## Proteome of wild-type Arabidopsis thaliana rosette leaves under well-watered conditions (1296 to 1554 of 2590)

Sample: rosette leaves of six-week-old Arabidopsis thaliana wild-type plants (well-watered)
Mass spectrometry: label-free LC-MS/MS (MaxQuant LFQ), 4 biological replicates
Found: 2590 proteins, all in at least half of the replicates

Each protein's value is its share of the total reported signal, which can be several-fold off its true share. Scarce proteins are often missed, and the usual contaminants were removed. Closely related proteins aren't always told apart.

| Symbol | Description | Abundance (ppm) | Detected in |
| --- | --- | --- | --- |
| ACX3 | Acyl-coenzyme A oxidase 3, peroxisomal | 59 | 4/4 |
| BIP1 | Heat shock 70 kDa protein BIP1 | 58 | 4/4 |
| FKFBP | 6-phosphofructo-2-kinase/fructose-2,6-bisphosphatase | 58 | 4/4 |
| LTPG6 | Non-specific lipid transfer protein GPI-anchored 6 | 58 | 4/4 |
| PIP1-3 | Aquaporin PIP1-3 | 58 | 4/4 |
| AIG2LB | AIG2-like protein B | 58 | 4/4 |
| AT5G41970.1 |  | 58 | 4/4 |
| CYP28 | Peptidyl-prolyl cis-trans isomerase CYP28, chloroplastic | 58 | 4/4 |
| RABA4A/RABA4D/RABA4C | Ras-related protein RABA4a | 58 | 4/4 |
| At1g80480 | CobW C-terminal domain-containing protein | 58 | 4/4 |
| AT1G49670.1 |  | 58 | 4/4 |
| AHA3 | ATPase 3, plasma membrane-type | 58 | 4/4 |
| PDIL1-6 | Protein disulfide isomerase-like 1-6 | 57 | 4/4 |
| TUBB6 | Tubulin beta-6 chain | 57 | 4/4 |
| At5g42850 | Thioredoxin-like protein Clot | 57 | 3/4 |
| At1g80030 | AT1G80030 protein | 57 | 4/4 |
| THIC | Phosphomethylpyrimidine synthase, chloroplastic | 57 | 4/4 |
| PURA1 | Transcription factor Pur-alpha 1 | 57 | 4/4 |
| DAAT | D-amino-acid transaminase, chloroplastic | 57 | 4/4 |
| At1g50450 | Saccharopine dehydrogenase NADP binding domain-containing protein | 57 | 4/4 |
| HSP70-17 | Heat shock 70 kDa protein 17 | 57 | 4/4 |
| COR15A | Protein COLD-REGULATED 15A, chloroplastic | 57 | 4/4 |
| HP30-2 | Chloroplastic import inner membrane translocase subunit HP30-2 | 57 | 4/4 |
| BCCP1 | Biotin carboxyl carrier protein of acetyl-CoA carboxylase 1, chloroplastic | 57 | 4/4 |
| IPP1 | Isopentenyl-diphosphate Delta-isomerase I, chloroplastic | 57 | 4/4 |
| At2g21385 | Uncharacterized protein | 56 | 4/4 |
| KAT5 | 3-ketoacyl-CoA thiolase 5, peroxisomal | 56 | 4/4 |
| BSK1 | Serine/threonine-protein kinase BSK1 | 56 | 4/4 |
| FPS1 | Farnesyl pyrophosphate synthase 1, mitochondrial | 56 | 4/4 |
| FLA9 | Fasciclin-like arabinogalactan protein 9 | 56 | 4/4 |
| At5g22580 | Stress-response A/B barrel domain-containing protein At5g22580 | 56 | 4/4 |
| At5g16150 | Plastidic glucose transporter 4 | 56 | 4/4 |
| RPS7B | Small ribosomal subunit protein eS7y | 56 | 4/4 |
| MRF3 | MA3 DOMAIN-CONTAINING TRANSLATION REGULATORY FACTOR 3 | 56 | 4/4 |
| At1g62640 | Beta-ketoacyl-[acyl-carrier-protein] synthase III, chloroplastic | 56 | 4/4 |
| MAP1B | Methionine aminopeptidase 1B, chloroplastic | 56 | 4/4 |
| At5g58090 | Glucan endo-1,3-beta-glucosidase 6 | 56 | 4/4 |
| At4g02370 | AT4g02370 protein | 56 | 4/4 |
| At5g11770 | NADH dehydrogenase [ubiquinone] iron-sulfur protein 7, mitochondrial | 56 | 4/4 |
| VHA-B2 | V-type proton ATPase subunit B2 | 56 | 4/4 |
| At4g09040 | Uncharacterized protein AT4g09040 | 56 | 4/4 |
| At3g53180 | Nodulin / glutamate-ammonia ligase-like protein | 55 | 4/4 |
| CYCLASE1 | Cyclase-like protein 1 | 55 | 4/4 |
| rpoA | DNA-directed RNA polymerase subunit alpha | 55 | 4/4 |
| At3g62360 | Uncharacterized protein At3g62360 | 55 | 4/4 |
| At2g32520 | Alpha/beta-Hydrolases superfamily protein | 55 | 4/4 |
| BASS2 | Sodium/pyruvate cotransporter BASS2, chloroplastic | 55 | 4/4 |
| CEQORH | Chloroplast envelope quinone oxidoreductase homolog | 55 | 4/4 |
| CPFTSY | Cell division protein FtsY homolog, chloroplastic | 55 | 4/4 |
| At5g17530 | phosphoglucomutase (alpha-D-glucose-1,6-bisphosphate-dependent) | 55 | 4/4 |
| rpl20 | Large ribosomal subunit protein bL20c | 54 | 4/4 |
| HISN1B | ATP phosphoribosyltransferase 2, chloroplastic | 54 | 4/4 |
| ASE2 | Amidophosphoribosyltransferase 2, chloroplastic | 54 | 4/4 |
| QCR7-1 | Cytochrome b-c1 complex subunit 7-1, mitochondrial | 54 | 4/4 |
| At2g33220/MEE4 | NADH dehydrogenase [ubiquinone] 1 alpha subcomplex subunit 13-B | 54 | 3/4 |
| At1g73650 | Steroid 5-alpha reductase C-terminal domain-containing protein | 54 | 4/4 |
| Y3IP1 | Ycf3-interacting protein 1, chloroplastic | 54 | 4/4 |
| At2g45180 | At2g45180 | 54 | 4/4 |
| TIC22 | Protein TIC 22, chloroplastic | 54 | 3/4 |
| AT5G17710.1 |  | 54 | 4/4 |
| TL20.3 | Thylakoid lumenal protein TL20.3, chloroplastic | 54 | 4/4 |
| TRX3 | Thioredoxin H3 | 54 | 4/4 |
| SPPA | Serine protease SPPA, chloroplastic | 54 | 4/4 |
| PBD1 | Proteasome subunit beta type-2-A | 54 | 4/4 |
| At2g24280 | Alpha/beta-Hydrolases superfamily protein | 53 | 4/4 |
| SEC23F | Protein transport protein SEC23 F | 53 | 4/4 |
| At2g44920 | Thylakoid lumenal 15 kDa protein 1, chloroplastic | 53 | 4/4 |
| At5g45170 | Haloacid dehalogenase-like hydrolase (HAD) superfamily protein | 53 | 4/4 |
| ndhK | NAD(P)H-quinone oxidoreductase subunit K, chloroplastic | 53 | 3/4 |
| AT1G20225.1 |  | 53 | 4/4 |
| CURT1C | Protein CURVATURE THYLAKOID 1C, chloroplastic | 53 | 4/4 |
| KCR1 | Very-long-chain 3-oxoacyl-CoA reductase 1 | 53 | 4/4 |
| APP2 | Aminopeptidase P2 | 53 | 4/4 |
| HAT | Zinc finger BED domain-containing protein DAYSLEEPER | 53 | 4/4 |
| At3g04600 | Tryptophan--tRNA ligase, cytoplasmic | 53 | 4/4 |
| At2g40290 | Eukaryotic translation initiation factor 2 subunit alpha homolog | 53 | 4/4 |
| LACS6 | Long chain acyl-CoA synthetase 6, peroxisomal | 53 | 4/4 |
| CYC1-2 | Cytochrome c1 2, heme protein, mitochondrial | 53 | 4/4 |
| FIP1 | GEM-like protein 1 | 52 | 4/4 |
| At3g54440 | beta-galactosidase | 52 | 4/4 |
| At1g11930 | Pyridoxal phosphate homeostasis protein | 52 | 4/4 |
| At4g34920 | Phosphatidylinositol-specific phospholipase C X domain-containing protein | 52 | 4/4 |
| MSBP1 | Membrane steroid-binding protein 1 | 52 | 4/4 |
| At4g30010 | AT4g30010/F6G3_40 | 52 | 2/4 |
| SBP1 | Selenium-binding protein 1 | 52 | 4/4 |
| ISPD | 2-C-methyl-D-erythritol 4-phosphate cytidylyltransferase, chloroplastic | 52 | 4/4 |
| PUR2 | Phosphoribosylamine--glycine ligase, chloroplastic | 52 | 4/4 |
| PYG7 | Tetratricopeptide repeat domain-containing protein PYG7, chloroplastic | 52 | 4/4 |
| At4g31340 | Uncharacterized protein At4g31340 | 52 | 4/4 |
| TUBB9 | Tubulin beta-9 chain | 52 | 4/4 |
| PGDH3 | D-3-phosphoglycerate dehydrogenase 3, chloroplastic | 51 | 4/4 |
| AGO1 | Protein argonaute 1 | 51 | 4/4 |
| SCPL34 | Serine carboxypeptidase-like 34 | 51 | 4/4 |
| AMC4 | Metacaspase-4 | 51 | 4/4 |
| MRSA2 | Peptide methionine sulfoxide reductase A2 | 51 | 4/4 |
| SYP71 | Syntaxin-71 | 51 | 4/4 |
| CSY3 | Citrate synthase 3, peroxisomal | 51 | 4/4 |
| At1g62780 | Dimethylallyl, adenosine tRNA methylthiotransferase | 51 | 4/4 |
| GAL1 | Galactokinase | 51 | 4/4 |
| BTF3 | Basic transcription factor 3 | 50 | 4/4 |
| PAT1 | Anthranilate phosphoribosyltransferase, chloroplastic | 50 | 4/4 |
| At5g24690 | Uncharacterized protein At5g24690 | 50 | 4/4 |
| CPK6/CPK26 | Calcium-dependent protein kinase 6 | 50 | 4/4 |
| MAP65-1 | 65-kDa microtubule-associated protein 1 | 50 | 4/4 |
| At5g23890 | AT5G23890 protein | 50 | 4/4 |
| At2g26340 | Expressed protein | 50 | 4/4 |
| BXL6 | Probable beta-D-xylosidase 6 | 50 | 4/4 |
| TOC34 | Translocase of chloroplast 34, chloroplastic | 50 | 4/4 |
| 4CLL5 | Peroxisomal OPC-8:0-CoA ligase 1 | 50 | 4/4 |
| UBC36 | Ubiquitin-conjugating enzyme E2 36 | 50 | 4/4 |
| TIC214 | Protein TIC 214 | 50 | 4/4 |
| CLH1 | Chlorophyllase-1 | 50 | 4/4 |
| RAD23D | Ubiquitin receptor RAD23d | 50 | 4/4 |
| OASC | Cysteine synthase, mitochondrial | 50 | 4/4 |
| QCR9 | Cytochrome b-c1 complex subunit 9, mitochondrial | 50 | 4/4 |
| At2g40660 | Nucleic acid-binding, OB-fold-like protein | 50 | 4/4 |
| ndhF | NAD(P)H-quinone oxidoreductase subunit 5, chloroplastic | 49 | 4/4 |
| RABG3A | Ras-related protein RABG3a | 49 | 4/4 |
| CUL4 | Cullin-4 | 49 | 2/4 |
| PER42 | Peroxidase 42 | 49 | 4/4 |
| RPN10 | 26S proteasome non-ATPase regulatory subunit 4 homolog | 49 | 4/4 |
| UGGT | UDP-glucose:glycoprotein glucosyltransferase | 49 | 4/4 |
| PHT2-1 | Inorganic phosphate transporter 2-1, chloroplastic | 49 | 4/4 |
| At1g64710 | Alcohol dehydrogenase-like 4 | 49 | 4/4 |
| KAS2 | 3-oxoacyl-[acyl-carrier-protein] synthase II, chloroplastic | 49 | 4/4 |
| PP2AA2 | Serine/threonine-protein phosphatase 2A 65 kDa regulatory subunit A beta isoform | 49 | 4/4 |
| AT5G14030.4 |  | 49 | 4/4 |
| ND5 | NADH-ubiquinone oxidoreductase chain 5 | 49 | 4/4 |
| OTC | Ornithine transcarbamylase, chloroplastic | 49 | 4/4 |
| RBG2 | Glycine-rich RNA-binding protein 2, mitochondrial | 49 | 4/4 |
| PTC52 | Protochlorophyllide-dependent translocon component 52, chloroplastic | 49 | 4/4 |
| At4g13360 | 3-hydroxyisobutyryl-CoA hydrolase-like protein 3, mitochondrial | 49 | 4/4 |
| At5g24165 | (thale cress) hypothetical protein | 49 | 4/4 |
| At5g16010 | 3-oxo-5-alpha-steroid 4-dehydrogenase family protein | 49 | 3/4 |
| At1g79010 | NADH dehydrogenase [ubiquinone] iron-sulfur protein 8-A, mitochondrial | 49 | 4/4 |
| BGAL10 | Beta-galactosidase 10 | 48 | 4/4 |
| GGH2 | Gamma-glutamyl hydrolase 2 | 48 | 4/4 |
| CYT1/At3g55590 | Mannose-1-phosphate guanylyltransferase 1 | 48 | 4/4 |
| ABC1K3 | Protein ACTIVITY OF BC1 COMPLEX KINASE 3, chloroplastic | 48 | 4/4 |
| AHB2 | Anaerobic nitrite reductase AHB2 | 48 | 4/4 |
| At2g17340 | Damage-control phosphatase At2g17340 | 48 | 4/4 |
| FTIP4/FTIP3 | FT-interacting protein 4 | 48 | 4/4 |
| HXK2 | Hexokinase-2 | 48 | 4/4 |
| At4g29670 | Thioredoxin-like 2-2, chloroplastic | 48 | 4/4 |
| At5g58490 | NAD-dependent epimerase/dehydratase domain-containing protein | 48 | 4/4 |
| GLT1 | Glutamate synthase 1 [NADH], chloroplastic | 48 | 4/4 |
| PDIL5-2 | Protein disulfide-isomerase 5-2 | 48 | 4/4 |
| TIF3C1 | Eukaryotic translation initiation factor 3 subunit C | 48 | 4/4 |
| CCB1 | Protein COFACTOR ASSEMBLY OF COMPLEX C SUBUNIT B CCB1, chloroplastic | 48 | 4/4 |
| FER1 | Ferritin-1, chloroplastic | 48 | 4/4 |
| TMN12 | Transmembrane 9 superfamily member 12 | 48 | 4/4 |
| CGS1 | Cystathionine gamma-synthase 1, chloroplastic | 48 | 4/4 |
| PDC2 | Pyruvate decarboxylase 2 | 47 | 4/4 |
| HCF101 | Fe-S cluster assembly factor HCF101, chloroplastic | 47 | 4/4 |
| ENODL17 | Early nodulin-like protein 17 | 47 | 4/4 |
| At1g32220 | Uncharacterized protein At1g32220, chloroplastic | 47 | 4/4 |
| CBSX2 | CBS domain-containing protein CBSX2, chloroplastic | 47 | 4/4 |
| ACC1 | Acetyl-CoA carboxylase 1 | 47 | 4/4 |
| OMT1 | Flavone 3'-O-methyltransferase 1 | 47 | 4/4 |
| TOM40-1 | Mitochondrial import receptor subunit TOM40-1 | 47 | 4/4 |
| TRN1 | Transportin-1 | 47 | 4/4 |
| GSTU13 | Glutathione S-transferase U13 | 47 | 4/4 |
| ndhA | NAD(P)H-quinone oxidoreductase subunit 1, chloroplastic | 47 | 3/4 |
| SQD1 | UDP-sulfoquinovose synthase, chloroplastic | 47 | 4/4 |
| NMT1 | Glycylpeptide N-tetradecanoyltransferase 1 | 47 | 4/4 |
| ORP3C | Oxysterol-binding protein-related protein 3C | 46 | 4/4 |
| SCPL26 | Serine carboxypeptidase-like 26 | 46 | 4/4 |
| CLPT1 | ATP-dependent Clp protease ATP-binding subunit CLPT1, chloroplastic | 46 | 4/4 |
| MBP1 | Myrosinase-binding protein 1 | 46 | 4/4 |
| AAE7 | Acetate/butyrate--CoA ligase AAE7, peroxisomal | 46 | 4/4 |
| UMK3 | UMP-CMP kinase 3 | 46 | 4/4 |
| SAMC1 | S-adenosylmethionine carrier 1, chloroplastic/mitochondrial | 46 | 4/4 |
| SSL10 | Protein STRICTOSIDINE SYNTHASE-LIKE 10 | 46 | 4/4 |
| FTRA2 | Ferredoxin-thioredoxin reductase subunit A2, chloroplastic | 46 | 3/4 |
| At5g65840 | Thioredoxin superfamily protein | 46 | 4/4 |
| SBT3.13 | Subtilisin-like protease SBT3.13 | 46 | 4/4 |
| At4g27585 | Band 7 domain-containing protein | 46 | 4/4 |
| At5g43830 | DUF3700 domain-containing protein | 46 | 4/4 |
| PUR7 | Phosphoribosylaminoimidazole-succinocarboxamide synthase, chloroplastic | 46 | 4/4 |
| FZL | Probable transmembrane GTPase FZO-like, chloroplastic | 46 | 4/4 |
| RGP1 | UDP-arabinopyranose mutase 1 | 46 | 4/4 |
| CYSD1 | Bifunctional L-3-cyanoalanine synthase/cysteine synthase D1 | 45 | 4/4 |
| At3g16530 | Lectin-like protein At3g16530 | 45 | 4/4 |
| TUBB7 | Tubulin beta-7 chain | 45 | 4/4 |
| At3g26720 | Alpha-mannosidase At3g26720 | 45 | 4/4 |
| NUCL1 | Nucleolin 1 | 45 | 4/4 |
| CP29A | 29 kDa ribonucleoprotein, chloroplastic | 45 | 4/4 |
| LPA1 | Protein LOW PSII ACCUMULATION 1, chloroplastic | 45 | 4/4 |
| At3g19340 | Aminopeptidase (DUF3754) | 45 | 4/4 |
| SMT2 | 24-methylenesterol C-methyltransferase 2 | 45 | 4/4 |
| AT2G26740.1 |  | 45 | 4/4 |
| SBT1.8 | Subtilisin-like protease SBT1.8 | 45 | 4/4 |
| CRR41 | Protein CHLORORESPIRATORY REDUCTION 41, chloroplastic | 45 | 4/4 |
| At4g31140 | Glucan endo-1,3-beta-glucosidase 5 | 45 | 4/4 |
| GLDH | L-galactono-1,4-lactone dehydrogenase, mitochondrial | 45 | 4/4 |
| NDC1 | Alternative NAD(P)H-ubiquinone oxidoreductase C1, chloroplastic/mitochondrial | 45 | 4/4 |
| DDI1 | Protein DNA-DAMAGE INDUCIBLE 1 | 45 | 4/4 |
| COX2 | Cytochrome c oxidase subunit 2 | 45 | 4/4 |
| ISPF | 2-C-methyl-D-erythritol 2,4-cyclodiphosphate synthase, chloroplastic | 44 | 4/4 |
| FBA4 | Fructose-bisphosphate aldolase 4, cytosolic | 44 | 2/4 |
| LEC | Lectin-like protein LEC | 44 | 4/4 |
| At5g65950 | Uncharacterized protein At5g65950 | 44 | 3/4 |
| At5g65750 | 2-oxoglutarate dehydrogenase, E1 component | 44 | 4/4 |
| At5g66420 | AT5g66420/K1F13_7 | 44 | 4/4 |
| CHI1 | Chalcone--flavanone isomerase 1 | 44 | 4/4 |
| BGAL9 | Beta-galactosidase 9 | 44 | 4/4 |
| ISPH | 4-hydroxy-3-methylbut-2-enyl diphosphate reductase, chloroplastic | 44 | 4/4 |
| AT4G12290.1 |  | 44 | 4/4 |
| At1g26850 | Probable methyltransferase PMT2 | 44 | 4/4 |
| APS4 | ATP sulfurylase 4, chloroplastic | 43 | 4/4 |
| RPS20B | Small ribosomal subunit protein uS10y | 43 | 4/4 |
| At2g43590 | Endochitinase At2g43590 | 43 | 4/4 |
| ASD1 | Alpha-L-arabinofuranosidase 1 | 43 | 4/4 |
| LPR2 | Multicopper oxidase LPR2 | 43 | 4/4 |
| AT1G03220.1 |  | 43 | 4/4 |
| SUC2 | Sucrose transport protein SUC2 | 43 | 4/4 |
| CYP19-4 | Peptidyl-prolyl cis-trans isomerase CYP19-4 | 43 | 4/4 |
| At5g10730 | NAD(P)-binding domain-containing protein | 43 | 4/4 |
| PDF1B | Peptide deformylase 1B, chloroplastic/mitochondrial | 43 | 4/4 |
| EMB2369 | Leucine--tRNA ligase, chloroplastic/mitochondrial | 43 | 4/4 |
| SYP121 | Syntaxin-121 | 43 | 4/4 |
| At1g48610 | Putative DNA-binding protein At1g48610 | 43 | 4/4 |
| HP30-1 | Chloroplastic import inner membrane translocase subunit HP30-1 | 43 | 4/4 |
| At4g28440 | Uncharacterized protein At4g28440 | 43 | 4/4 |
| At1g54220 | Dihydrolipoyllysine-residue acetyltransferase component 3 of pyruvate dehydrogenase complex, mitochondrial | 43 | 4/4 |
| CCD4 | Probable carotenoid cleavage dioxygenase 4, chloroplastic | 43 | 4/4 |
| UCRY | Cytochrome b-c1 complex subunit 10, mitochondrial | 43 | 4/4 |
| PXM16 | Insulin-degrading enzyme-like 1, peroxisomal | 42 | 4/4 |
| SEC24A | Protein transport protein SEC24 A | 42 | 4/4 |
| At2g39080 | Uncharacterized protein At2g39080 | 42 | 4/4 |
| AARE | Acylamino-acid-releasing enzyme | 42 | 4/4 |
| At1g70820 | phosphoglucomutase (alpha-D-glucose-1,6-bisphosphate-dependent) | 42 | 4/4 |
| LSF1 | Phosphoglucan phosphatase LSF1, chloroplastic | 42 | 4/4 |
| SUMO1 | Small ubiquitin-related modifier 1 | 42 | 4/4 |
| U2A' | U2 small nuclear ribonucleoprotein A' | 42 | 4/4 |
| At3g09580 | (thale cress) hypothetical protein | 42 | 4/4 |
| GLX2-2 | Hydroxyacylglutathione hydrolase cytoplasmic | 42 | 4/4 |
| LTPG1 | Non-specific lipid transfer protein GPI-anchored 1 | 42 | 4/4 |
| FKBP19 | Peptidyl-prolyl cis-trans isomerase FKBP19, chloroplastic | 42 | 4/4 |
| APS2 | ATP sulfurylase 2 | 42 | 4/4 |
| CLPP2 | ATP-dependent Clp protease proteolytic subunit 2, mitochondrial | 42 | 4/4 |
| ISS1 | Aromatic aminotransferase ISS1 | 42 | 4/4 |
| CPK21 | Calcium-dependent protein kinase 21 | 42 | 4/4 |
| UGT74B1 | UDP-glycosyltransferase 74B1 | 41 | 4/4 |
| At5g59250 | D-xylose-proton symporter-like 3, chloroplastic | 41 | 4/4 |
| At1g76140 | Prolyl endopeptidase | 41 | 4/4 |
| At1g67360 | REF/SRPP-like protein At1g67360 | 41 | 3/4 |
| VAMP722/VAMP721/VAMP726/… | Vesicle-associated membrane protein 722 | 41 | 4/4 |
| RPN9B | 26S proteasome non-ATPase regulatory subunit 13 homolog B | 41 | 4/4 |
| FTSZ2-2 | Cell division protein FtsZ homolog 2-2, chloroplastic | 41 | 4/4 |
| PU1 | Pullulanase 1, chloroplastic | 41 | 4/4 |
| VTC4 | Inositol-phosphate phosphatase | 41 | 4/4 |
| At1g22280 | Probable protein phosphatase 2C 9 | 41 | 4/4 |
| At4g10480 | Nascent polypeptide-associated complex subunit alpha-like protein 4 | 41 | 4/4 |
| ACA4 | Calcium-transporting ATPase 4, plasma membrane-type | 41 | 4/4 |
| At1g14345 | NAD(P)-linked oxidoreductase superfamily protein | 40 | 3/4 |
| At5g13200 | GEM-like protein 5 | 40 | 4/4 |
| CXE7 | Probable carboxylesterase 7 | 40 | 4/4 |
| SYP22 | Syntaxin-22 | 40 | 4/4 |